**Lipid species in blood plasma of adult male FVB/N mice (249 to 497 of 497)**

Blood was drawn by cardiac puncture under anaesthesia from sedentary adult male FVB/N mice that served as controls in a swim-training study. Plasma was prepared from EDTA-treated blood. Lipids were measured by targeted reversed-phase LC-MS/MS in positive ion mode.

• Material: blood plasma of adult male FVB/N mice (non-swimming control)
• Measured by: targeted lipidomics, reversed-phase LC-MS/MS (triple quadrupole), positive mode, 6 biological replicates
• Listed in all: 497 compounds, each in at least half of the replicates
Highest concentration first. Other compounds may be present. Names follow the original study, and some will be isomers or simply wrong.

PE O-16:0/18:2; PE O-16:0/20:4; TG 14:1_16:0_18:1; CE 14:0; CE 24:0; LPC 22:1; PC 18:2_20:5; PI 18:0_22:4; SM 43:2;O2; TG 16:0_17:0_18:0; GM3 18:1;O2/24:1; CE 22:1; PC 14:0_16:0; PC P-18:0/22:6; PE P-18:0/18:1; LPC 15-MHDA; Cer 18:2;O2/22:0; TG O-52:2; TG O-50:1; PC 15-MHDA_22:6; PC 14:0_20:4; LPC 22:4.
PE P-18:1/18:1; DG 14:0_18:2; TG O-52:0; CE 24:1; DG 16:0_22:5; PE P-17:0/22:6; PC O-18:1/18:2; Cer 18:2;O2/24:0; PE O-34:1; Desmosterol ester 18:1; PE P-18:0/22:4; SM 41:0; PI 17:0_18:2; PI 18:0/20:2; CAR 18:0; CE 22:0; TG 16:1_16:1_18:0; PE P-20:1/22:6; PE O-18:1/22:6; PC 14:0_22:6; PC 15-MHDA_18:1; PC O-16:0/20:3.
Cer 18:2;O2/24:1; Cer 18:0;O2/22:0; PE P-20:0/18:2; PC O-18:0/18:1; PE P-15:0/22:6; PC 33:0; PG 36:2; LPE 17:0; LPC O-20:0; PC P-18:0/20:4; PE P-16:0/22:4; PC P-16:0/18:1; TG 14:0_18:0_18:1; CAR 18:2; PC O-32:1; PE 17:0_20:4; SM 18:0;O2/22:0; CAR 14:0; PC 31:0; SM 36:3;O2; TG 14:1_18:0_18:2; CAR 14:1.
PE O-18:1/18:2; PC P-18:1/22:6; PC P-18:0/22:5; Cer 18:0;O2/24:0; CAR 16:1; Cer 18:0;O2/24:1; Cer 18:1;O2/20:0; PG 34:1; PE 17:0_18:2; PE 16:1_20:4; Cer 18:1;O2/16:0; PC 39:5; PS 38:4; Cer 17:1;O2/24:1; Cer 17:1;O2/24:0; PC O-18:1/18:1; PC P-16:0/16:0; PS 40:6; SM 37:2;O2; LPI 18:2; Cer 17:1;O2/22:0; PE P-18:0/20:5.
DG 14:0_16:0; PE P-20:0/18:1; PE 16:0_20:5; CE 24:5; PC O-34:4; HexCer 18:1;O2/18:0; PC O-40:5; PE P-18:1/22:5; PE P-16:0/20:5; Hex2Cer 18:1;O2/16:0; PE P-20:1/20:4; PC P-36:3; CE 24:4; TG 18:0_18:0_18:0; CE 24:6; PE 16:0_18:3; SM 18:2;O2/14:0; LPC P-16:0; PC P-18:0/18:2; PE O-16:0/22:4; PI 34:0; PE P-17:0/20:4.
PE 17:0_22:6; PE P-15-MHDA/22:6; PC 36:0; LPE P-16:0; PG 36:1; PE P-16:0/18:3; PI 16:0_16:1; PS 38:3; SM 18:2;O2/17:0; PE P-18:0/20:3; PE P-16:0/20:3; PE 16:1_18:2; PC O-32:2; SM 16:1;O2/19:0; LPC O-22:0; PE 16:0_16:0; PG 34:2; GM3 18:1;O2/22:0; LPE P-18:0; CAR 12:0; PC 36:6; PC P-20:0/20:4.
PE O-36:5; PC P-16:0/20:5; PE P-15:0/20:4; PC O-36:0; PE P-19:0/20:4; PC O-36:5; PE P-18:1/22:4; LPI 18:0; PS 36:2; PE P-18:0/18:3; LPC O-22:1; PC P-16:0/18:3; PS 40:5; PE 18:0_22:4; PE 16:0_16:1; PC P-16:0/16:1; PS 36:1; SM 34:3;O2; PE P-18:1/20:5; Hex2Cer 18:1;O2/24:1; PE P-15-MHDA/20:4; GM3 18:1;O2/16:0.
Cer 18:0;O2/20:0; CAR 14:2; PE O-16:0/20:3; LPC O-24:1; PI 32:0; Hex2Cer 18:1;O2/22:0; GM3 18:1;O2/18:0; PE 17:0_18:1; CE 16:2; PS 38:5; Cer 18:1;O2/26:0; PI 35:1; Hex2Cer 18:1;O2/24:0; PE P-18:1/18:3; Cer 16:1;O2/24:0; Cer 18:0;O2/16:0; Desmosterol ester 16:0; PC O-35:4; Cer 16:1;O2/22:0; SM 17:1;O2/14:0; PI 39:6; LPI 18:1.
Cer 18:1;O2/18:0; Hex3Cer 18:1;O2/16:0; SHexCer 18:1;O2/24:1; LPC O-20:1; PE 36:0; PE 15-MHDA_22:6; CAR 17:0; LPE P-20:0; PC 35:5; LPE P-18:1; LPC O-24:0; SM 35:2;O2; Cer 16:1;O2/24:1; LPC P-18:0; PC P-17:0/20:4; PE P-18:1/20:3; PC P-15-MHDA/20:4; PC P-18:1/18:1; PE 15-MHDA_18:2; LPC 26:0; PI 37:6; GM3 18:1;O2/24:0.
PC P-15:0/20:4; SHexCer 18:1;O2/16:0; PE 15-MHDA_20:4; Cer 20:1;O2/26:0; Hex2Cer 18:1;O2/18:0; Cer 19:1;O2/24:0; Hex3Cer 18:1;O2/24:1; Cer 20:1;O2/24:0; Cer 17:1;O2/16:0; PC 34:5; CAR 15:0; GM3 18:1;O2/20:0; Hex3Cer 18:1;O2/18:0; Hex2Cer 18:1;O2/20:0; PC P-16:0/14:0; SM 18:0;O2/14:0; SHexCer 18:1;O2/24:0; CAR 13:0; PC 28:0; PC P-34:0; SHexCer 18:1;O2/24:0;O; LPC O-24:2.
LPC P-18:1; Cer 19:1;O2/24:1; Cer 18:0;O2/18:0; Cer 20:1;O2/22:0; Hex3Cer 18:1;O2/20:0; Cer 18:2;O2/20:0; Cer 19:1;O2/22:0; PE 15-MHDA_18:1; LPC P-20:0; Hex3Cer 18:1;O2/22:0; Cer 18:2;O2/16:0; Cer 19:1;O2/26:0; Hex3Cer 18:1;O2/24:0; SHexCer 18:1;O2/16:0;O; Cer 20:1;O2/24:1; Cer 18:2;O2/17:0; SHexCer 18:1;O2/24:1;O; Cer 18:1;O2/14:0; Cer 17:1;O2/20:0; Cer 17:1;O2/18:0; Cer 18:2;O2/26:0; Cer 18:2;O2/18:0.
Cer 20:1;O2/18:0; GM1 18:1;O2/16:0; Cer 16:1;O2/20:0; Cer 16:1;O2/16:0; Cer 19:1;O2/20:0; Cer 16:1;O2/18:0; Cer 19:1;O2/16:0.